CMD domain-containing protein (LOC768709), Gallus gallus [A0A3Q2UPA9]

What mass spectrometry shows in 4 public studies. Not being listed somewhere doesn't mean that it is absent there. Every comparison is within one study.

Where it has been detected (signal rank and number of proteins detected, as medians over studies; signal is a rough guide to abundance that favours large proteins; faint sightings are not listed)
liver  rank 680 of 5300 (1 study)
chondrogenic micromass culture  rank 2500 of 5900 (1 study)
brain  rank 4000 of 6300 (1 study)

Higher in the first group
day 15 vs day 1 of chondrogenic culture [chondrogenic micromass cultures from chicken embryonic limb bud chondroprogenitor cells]: 3x (n=3)
day 6 vs day 1 of chondrogenic culture [chondrogenic micromass cultures from chicken embryonic limb bud chondroprogenitor cells]: 2.2x (n=3)

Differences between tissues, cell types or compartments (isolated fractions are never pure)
migrasomes (trypsin) vs cell body [Gallus gallus embryo cells]: 1.8x higher (n=2)